alsT Amino-acid carrier protein AlsT in Bacillus subtilis

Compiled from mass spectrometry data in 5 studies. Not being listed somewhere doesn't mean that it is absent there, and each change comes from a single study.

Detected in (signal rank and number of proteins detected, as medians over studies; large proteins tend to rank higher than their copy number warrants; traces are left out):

cultured cells — #660 of 1700 (4 studies, 390 to 1000)

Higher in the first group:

Bacillus subtilis 168 cells grown in LB; ymcA deletion vs wild type, late exponential phase: 3.4x (n=4)
Bacillus subtilis 168 cells grown in LB; ymcA deletion vs (p)ppGpp0 parent, late exponential phase: 1.7x (n=4)

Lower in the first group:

Bacillus subtilis PY79 wild-type cells; 3% ethanol (60 min) vs untreated: 1.7x (n=3)
Bacillus subtilis PY79 cells with clean deletion of rsbRA-rsbS and all other stressosome components; 3% ethanol (60 min) vs untreated, in stressosome deletion strain: 2.1x (n=3)
Bacillus subtilis PY79 cells with stop codons in rsbRA and rsbS and deletion of other stressosome components; 3% ethanol (60 min) vs untreated, in rsbRA/rsbS stop-codon strain: 2.5x (n=3)
Bacillus subtilis cultures grown in LB medium at 37 °C; 60 min at 54 °C vs before heat shock, ymcA deletion: 2.2x (n=3)
Bacillus subtilis 168 cells grown in LB; transition phase vs late exponential phase, ymcA deletion: 1.7x (n=4)
Bacillus subtilis 168 cells grown in LB; transition phase vs late exponential phase, (p)ppGpp0 mutant: 1.6x (n=4)
pellicle biofilm of Bacillus subtilis NCIB 3610; 20 h vs 8 h of biofilm growth: 2.7x (n=3)
pellicle biofilm of Bacillus subtilis NCIB 3610; 32 h vs 8 h of biofilm growth: 2.3x (n=3)